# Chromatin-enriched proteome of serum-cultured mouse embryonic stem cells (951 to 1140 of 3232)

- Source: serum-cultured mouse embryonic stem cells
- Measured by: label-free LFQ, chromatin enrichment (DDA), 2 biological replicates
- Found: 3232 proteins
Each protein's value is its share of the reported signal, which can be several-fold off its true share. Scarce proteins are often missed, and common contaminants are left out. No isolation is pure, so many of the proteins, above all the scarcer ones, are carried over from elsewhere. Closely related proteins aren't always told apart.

| gene | protein name | amount (%) | detected in |
| --- | --- | --- | --- |
| Smc6 | Structural maintenance of chromosomes protein 6 | 0.013 | 2/2 |
| Rest | RE1-silencing transcription factor | 0.013 | 2/2 |
| Rbpms2 | RNA-binding protein with multiple splicing 2 | 0.013 | 2/2 |
| Rars1 | Arginine--tRNA ligase, cytoplasmic | 0.013 | 2/2 |
| Ptpn2 | Tyrosine-protein phosphatase non-receptor type 2 | 0.013 | 2/2 |
| Mif | Macrophage migration inhibitory factor | 0.013 | 2/2 |
| Emd | Emerin | 0.013 | 2/2 |
| Rbm5 | RNA-binding protein 5 | 0.013 | 2/2 |
| Rrp8 | Ribosomal RNA-processing protein 8 | 0.012 | 2/2 |
| Rbm33 | RNA-binding protein 33 | 0.012 | 2/2 |
| Sf3a2 | Splicing factor 3A subunit 2 | 0.012 | 2/2 |
| Ciapin1 | Anamorsin | 0.012 | 2/2 |
| Polr2e | DNA-directed RNA polymerases I, II, and III subunit RPABC1 | 0.012 | 2/2 |
| Eif6 | Eukaryotic translation initiation factor 6 | 0.012 | 2/2 |
| Dhx16 | Pre-mRNA-splicing factor ATP-dependent RNA helicase DHX16 | 0.012 | 2/2 |
| Zcchc8 | Zinc finger CCHC domain-containing protein 8 | 0.012 | 2/2 |
| Skt | Sickle tail protein | 0.012 | 2/2 |
| Sap30bp | SAP30-binding protein | 0.012 | 2/2 |
| Phf5a | PHD finger-like domain-containing protein 5A | 0.012 | 2/2 |
| Sgo2a | Shugoshin 2A | 0.012 | 2/2 |
| Nucks1 | Nuclear ubiquitous casein and cyclin-dependent kinase substrate 1 | 0.012 | 2/2 |
| Csrp2 | Cysteine and glycine-rich protein 2 | 0.012 | 2/2 |
| Rps18 | Small ribosomal subunit protein uS13 | 0.012 | 2/2 |
| Ep300 | Histone acetyltransferase p300 | 0.012 | 2/2 |
| Senp1 | Sentrin-specific protease 1 | 0.012 | 2/2 |
| Rps19bp1 | Active regulator of SIRT1 | 0.012 | 2/2 |
| Trir | Telomerase RNA component interacting RNase | 0.012 | 2/2 |
| Serbp1 | SERPINE1 mRNA-binding protein 1 | 0.012 | 2/2 |
| Rpl18a | Large ribosomal subunit protein eL20 | 0.012 | 2/2 |
| Mat2a | S-adenosylmethionine synthase isoform type-2 | 0.012 | 2/2 |
| Thop1 | Thimet oligopeptidase | 0.012 | 2/2 |
| Srsf4 | Serine/arginine-rich splicing factor 4 | 0.012 | 2/2 |
| Golgb1 | Golgin B1 | 0.012 | 2/2 |
| Grwd1 | Glutamate-rich WD repeat-containing protein 1 | 0.012 | 2/2 |
| Phf23 | PHD finger protein 23 | 0.012 | 2/2 |
| Topbp1 | DNA topoisomerase 2-binding protein 1 | 0.012 | 2/2 |
| Iws1 | Protein IWS1 homolog | 0.012 | 2/2 |
| Psmc2 | 26S proteasome regulatory subunit 7 | 0.012 | 2/2 |
| Csnk1a1 | Casein kinase I isoform alpha | 0.012 | 2/2 |
| Ppp1r12a | Protein phosphatase 1 regulatory subunit 12A | 0.012 | 2/2 |
| Hint1 | Adenosine 5'-monophosphoramidase HINT1 | 0.012 | 2/2 |
| Pwwp3a | PWWP domain-containing DNA repair factor 3A | 0.012 | 2/2 |
| Tsr1 | Pre-rRNA-processing protein TSR1 homolog | 0.012 | 2/2 |
| Orc5 | Origin recognition complex subunit 5 | 0.012 | 2/2 |
| Dus3l | tRNA-dihydrouridine(47) synthase [NAD(P)(+)]-like | 0.012 | 2/2 |
| Cdc40 | Pre-mRNA-processing factor 17 | 0.012 | 2/2 |
| Hmgcs1 | Hydroxymethylglutaryl-CoA synthase, cytoplasmic | 0.012 | 2/2 |
| Ap2a2 | AP-2 complex subunit alpha-2 | 0.012 | 2/2 |
| Gar1 | H/ACA ribonucleoprotein complex subunit 1 | 0.012 | 2/2 |
| Tial1 | Nucleolysin TIAR | 0.012 | 2/2 |
| Ywhab | 14-3-3 protein beta/alpha | 0.012 | 2/2 |
| Ubxn7 | UBX domain-containing protein 7 | 0.012 | 2/2 |
| Terf2 | Telomeric repeat-binding factor 2 | 0.011 | 2/2 |
| Krt8 | Keratin, type II cytoskeletal 8 | 0.011 | 2/2 |
| Tbl1x | F-box-like/WD repeat-containing protein TBL1X | 0.011 | 2/2 |
| RTRAF | RNA transcription, translation and transport factor protein | 0.011 | 2/2 |
| Ppp1cb | Serine/threonine-protein phosphatase PP1-beta catalytic subunit | 0.011 | 2/2 |
| Klf5 | Krueppel-like factor 5 | 0.011 | 2/2 |
| Pgam1 | Phosphoglycerate mutase 1 | 0.011 | 2/2 |
| Phc1 | Polyhomeotic-like protein 1 | 0.011 | 2/2 |
| Ywhah | 14-3-3 protein eta | 0.011 | 2/2 |
| Psmc5 | 26S proteasome regulatory subunit 8 | 0.011 | 2/2 |
| Rybp | RING1 and YY1-binding protein | 0.011 | 2/2 |
| Cdk7 | Cyclin-dependent kinase 7 | 0.011 | 2/2 |
| Ctc1 | CST complex subunit CTC1 | 0.011 | 2/2 |
| Chlsn | Cholesin | 0.011 | 2/2 |
| Kif2a | Kinesin-like protein KIF2A | 0.011 | 2/2 |
| Rpa2 | Replication protein A 32 kDa subunit | 0.011 | 2/2 |
| Tmem214 | Transmembrane protein 214 | 0.011 | 2/2 |
| Nup43 | Nucleoporin Nup43 | 0.011 | 2/2 |
| Znf423 | Zinc finger protein 423 | 0.011 | 2/2 |
| Nup58 | Nucleoporin p58/p45 | 0.011 | 2/2 |
| Ccdc12 | Coiled-coil domain-containing protein 12 | 0.011 | 2/2 |
| Nepro | Nucleolus and neural progenitor protein | 0.011 | 2/2 |
| Qrich1 | Transcriptional regulator QRICH1 | 0.011 | 2/2 |
| Hp1bp3 | Heterochromatin protein 1-binding protein 3 | 0.011 | 2/2 |
| Znf326 | DBIRD complex subunit ZNF326 | 0.011 | 2/2 |
| Paxbp1 | PAX3- and PAX7-binding protein 1 | 0.011 | 2/2 |
| Thoc6 | THO complex subunit 6 homolog | 0.011 | 2/2 |
| Chd2 | Chromodomain-helicase-DNA-binding protein 2 | 0.011 | 2/2 |
| Dpy30 | Protein dpy-30 homolog | 0.011 | 2/2 |
| Cdk9 | Cyclin-dependent kinase 9 | 0.011 | 2/2 |
| Aen | Apoptosis-enhancing nuclease | 0.011 | 2/2 |
| Ctnnb1 | Catenin beta-1 | 0.011 | 2/2 |
| Papola | Poly(A) polymerase alpha | 0.011 | 2/2 |
| Trmt1l | tRNA (guanine(27)-N(2))-dimethyltransferase | 0.011 | 2/2 |
| Pin1 | Peptidyl-prolyl cis-trans isomerase NIMA-interacting 1 | 0.011 | 2/2 |
| Ncbp2 | Nuclear cap-binding protein subunit 2 | 0.011 | 2/2 |
| Dynll1 | Dynein light chain 1, cytoplasmic | 0.011 | 2/2 |
| Znf568 | Zinc finger protein 568 | 0.01 | 2/2 |
| Prim1 | DNA primase small subunit | 0.01 | 2/2 |
| Cbr1 | Carbonyl reductase [NADPH] 1 | 0.01 | 2/2 |
| Stambpl1 | AMSH-like protease | 0.01 | 1/2 |
| Eif3a | Eukaryotic translation initiation factor 3 subunit A | 0.01 | 2/2 |
| Mybl2 | Myb-related protein B | 0.01 | 2/2 |
| Srm | Spermidine synthase | 0.01 | 2/2 |
| Pcnt | Pericentrin | 0.01 | 2/2 |
| Snrpc | U1 small nuclear ribonucleoprotein C | 0.01 | 2/2 |
| Znf830 | Zinc finger protein 830 | 0.01 | 2/2 |
| Ccnk | Cyclin-K | 0.01 | 2/2 |
| Chek1 | Serine/threonine-protein kinase Chk1 | 0.01 | 2/2 |
| Esco2 | N-acetyltransferase ESCO2 | 0.01 | 2/2 |
| Arid5b | AT-rich interactive domain-containing protein 5B | 0.01 | 2/2 |
| Taf6 | Transcription initiation factor TFIID subunit 6 | 0.01 | 2/2 |
| Usp14 | Ubiquitin carboxyl-terminal hydrolase 14 | 0.01 | 2/2 |
| Taldo1 | Transaldolase | 0.01 | 2/2 |
| Napa | Alpha-soluble NSF attachment protein | 0.01 | 2/2 |
| Hmces | Abasic site processing protein HMCES | 0.01 | 2/2 |
| Tns3 | Tensin-3 | 0.01 | 2/2 |
| Hspbap1 | HSPB1-associated protein 1 | 0.01 | 2/2 |
| Cwc27 | Spliceosome-associated protein CWC27 homolog | 0.01 | 2/2 |
| Rbm45 | RNA-binding protein 45 | 0.01 | 2/2 |
| Sinhcaf | SIN3-HDAC complex-associated factor | 0.01 | 2/2 |
| Bzw1 | eIF5-mimic protein 2 | 0.01 | 2/2 |
| Morf4l2 | Mortality factor 4-like protein 2 | 0.01 | 2/2 |
| Fblim1 | Filamin-binding LIM protein 1 | 0.01 | 2/2 |
| Pfas | Phosphoribosylformylglycinamidine synthase | 0.01 | 2/2 |
| Ctnnd1 | Catenin delta-1 | 0.01 | 2/2 |
| Actn1 | F-actin cross-linking protein | 0.01 | 2/2 |
| Pold3 | DNA polymerase delta subunit 3 | 0.01 | 2/2 |
| Med17 | Mediator of RNA polymerase II transcription subunit 17 | 0.01 | 2/2 |
| Irf2bp2 | Interferon regulatory factor 2-binding protein 2 | 0.0099 | 2/2 |
| Tomm34 | Mitochondrial import receptor subunit TOM34 | 0.0099 | 2/2 |
| Thoc5 | THO complex subunit 5 homolog | 0.0099 | 2/2 |
| Srek1 | Splicing regulatory glutamine/lysine-rich protein 1 | 0.0099 | 2/2 |
| Emc8 | ER membrane protein complex subunit 8 | 0.0099 | 2/2 |
| Nelfe | Negative elongation factor E | 0.0099 | 2/2 |
| Rbm7 | RNA-binding protein 7 | 0.0099 | 2/2 |
| Setdb1 | Histone-lysine N-methyltransferase SETDB1 | 0.0099 | 2/2 |
| Cmss1 | Protein CMSS1 | 0.0099 | 2/2 |
| Yars1 | Tyrosine--tRNA ligase | 0.0098 | 2/2 |
| Fiz1 | Flt3-interacting zinc finger protein 1 | 0.0098 | 2/2 |
| Kmt2b | Histone-lysine N-methyltransferase 2B | 0.0098 | 2/2 |
| Prcc | Papillary Renal Cell carcinoma (Translocation-associated) | 0.0098 | 2/2 |
| Ctdp1 | RNA polymerase II subunit A C-terminal domain phosphatase | 0.0098 | 2/2 |
| Cwc25 | Pre-mRNA-splicing factor CWC25 homolog | 0.0098 | 2/2 |
| Bud13 | BUD13 homolog | 0.0098 | 2/2 |
| Rpl12 | Large ribosomal subunit protein uL11 | 0.0097 | 2/2 |
| Kdm5c | Lysine-specific demethylase 5C | 0.0097 | 2/2 |
| Nsun5 | 28S rRNA (cytosine-C(5))-methyltransferase | 0.0097 | 2/2 |
| Pole | DNA polymerase epsilon catalytic subunit A | 0.0097 | 2/2 |
| Atic | Bifunctional purine biosynthesis protein ATIC | 0.0096 | 2/2 |
| Hmgn1 | Non-histone chromosomal protein HMG-14 | 0.0096 | 2/2 |
| Psmc1 | 26S proteasome regulatory subunit 4 | 0.0096 | 2/2 |
| Prim2 | DNA primase large subunit | 0.0096 | 2/2 |
| Ola1 | Obg-like ATPase 1 | 0.0096 | 2/2 |
| Rbbp5 | Retinoblastoma-binding protein 5 | 0.0096 | 2/2 |
| Nap1l1 | Nucleosome assembly protein 1-like 1 | 0.0096 | 2/2 |
| Ints9 | Integrator complex subunit 9 | 0.0096 | 2/2 |
| Mtf2 | Metal-response element-binding transcription factor 2 | 0.0096 | 2/2 |
| Cad | Multifunctional protein CAD | 0.0096 | 2/2 |
| Sfswap | Splicing factor, suppressor of white-apricot homolog | 0.0095 | 2/2 |
| IntS13 | Integrator complex subunit 13 | 0.0095 | 2/2 |
| Sp1 | Transcription factor Sp1 | 0.0095 | 2/2 |
| Ppih | Peptidyl-prolyl cis-trans isomerase H | 0.0095 | 2/2 |
| Gars1 | Glycine--tRNA ligase | 0.0095 | 2/2 |
| Pcid2 | PCI domain-containing protein 2 | 0.0095 | 2/2 |
| Fancd2 | Fanconi anemia group D2 protein homolog | 0.0094 | 2/2 |
| Nkrf | NF-kappa-B-repressing factor | 0.0094 | 2/2 |
| Dut | Deoxyuridine 5'-triphosphate nucleotidohydrolase | 0.0094 | 2/2 |
| Pold2 | DNA polymerase delta subunit 2 | 0.0094 | 2/2 |
| Cul1 | Cullin-1 | 0.0094 | 2/2 |
| Hsp90b1 | Endoplasmin | 0.0093 | 2/2 |
| Alkbh5 | RNA demethylase ALKBH5 | 0.0093 | 2/2 |
| Pdap1 | 28 kDa heat- and acid-stable phosphoprotein | 0.0093 | 2/2 |
| Usp9x | Ubiquitin carboxyl-terminal hydrolase 9X | 0.0093 | 2/2 |
| Psmd1 | 26S proteasome non-ATPase regulatory subunit 1 | 0.0093 | 2/2 |
| Chaf1b | Chromatin assembly factor 1 subunit B | 0.0093 | 2/2 |
| Cul3 | Cullin-3 | 0.0093 | 2/2 |
| Ass1 | Argininosuccinate synthase | 0.0092 | 2/2 |
| Gm3604 |  | 0.0092 | 2/2 |
| Nars1 | Asparagine--tRNA ligase, cytoplasmic | 0.0092 | 2/2 |
| Capzb | F-actin-capping protein subunit beta | 0.0092 | 2/2 |
| Leng8 | Leukocyte receptor cluster member 8 homolog | 0.0092 | 2/2 |
| Snd1 | Staphylococcal nuclease domain-containing protein 1 | 0.0092 | 2/2 |
| Spen | Msx2-interacting protein | 0.0092 | 2/2 |
| Arid2 | AT-rich interactive domain-containing protein 2 | 0.0092 | 2/2 |
| Pqbp1 | Polyglutamine-binding protein 1 | 0.0092 | 2/2 |
| Anxa11 | Annexin A11 | 0.0091 | 2/2 |
| Mtap | S-methyl-5'-thioadenosine phosphorylase | 0.0091 | 2/2 |
| Fyttd1 | UAP56-interacting factor | 0.0091 | 2/2 |
| Terf1 | Telomeric repeat-binding factor 1 | 0.0091 | 2/2 |
| Eif3d | Eukaryotic translation initiation factor 3 subunit D | 0.009 | 2/2 |
| Pinx1 | PIN2/TERF1-interacting telomerase inhibitor 1 | 0.009 | 2/2 |
| Mettl3 | N(6)-adenosine-methyltransferase catalytic subunit METTL3 | 0.009 | 2/2 |
| Lrrc40 | Leucine-rich repeat-containing protein 40 | 0.009 | 2/2 |
| Tbcb | Tubulin-folding cofactor B | 0.009 | 2/2 |
| Fam76b | Protein FAM76B | 0.0089 | 2/2 |
| Stmn1 | Stathmin | 0.0089 | 2/2 |
| Dnajb6 | DnaJ homolog subfamily B member 6 | 0.0089 | 2/2 |